# tag-72 (mRNA cap guanine-N(7) methyltransferase), Caenorhabditis elegans

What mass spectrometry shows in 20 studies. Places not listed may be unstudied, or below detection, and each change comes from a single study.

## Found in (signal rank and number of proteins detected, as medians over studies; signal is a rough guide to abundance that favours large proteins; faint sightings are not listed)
- L4 larva — rank 1800 of 6000 (1 study)
- adult worm — rank 1200 of 2100 (1 study)
- whole animal — rank 1900 of 5000 (3 studies, 1700 to 2300)
- gravid adult — rank 1600 of 3400 (1 study)
- young adult — rank 2000 of 5200 (2 studies, 2000 to 2100)
- whole organism — rank 2000 of 4500 (5 studies, 1600 to 2500)
- larva — rank 1900 of 3300 (1 study)
- whole body — rank 2400 of 5200 (6 studies, 1900 to 3200)
- gonad — rank 1700 of 2500 (1 study)
- dauer larva — rank 2100 of 3100 (1 study)

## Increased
- single whole adult Caenorhabditis elegans worms | adult day 10 vs adult day 1 | 1.8× (n=10)
- single whole adult Caenorhabditis elegans worms | adult day 10 vs adult day 5 | 1.7× (n=10)

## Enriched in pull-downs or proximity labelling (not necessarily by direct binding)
- streptavidin pull-downs from Caenorhabditis elegans worms | UFD-3 TurboID pull-down vs no TurboID control | 11× (n=3)